## Mesocricetus auratus Smap2, Stromal membrane-associated protein 2 isoform X1

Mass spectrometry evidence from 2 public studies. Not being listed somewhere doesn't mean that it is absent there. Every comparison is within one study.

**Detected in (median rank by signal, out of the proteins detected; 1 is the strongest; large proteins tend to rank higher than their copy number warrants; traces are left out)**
• inferior colliculus: #1500 of 5000 (1 study)
• BHK-21 cells: #4200 of 7000 (1 study)

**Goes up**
• 4 °C cold exposure vs 37 °C, in hamster BHK-21 fibroblast cells: 1.5-fold (n=4)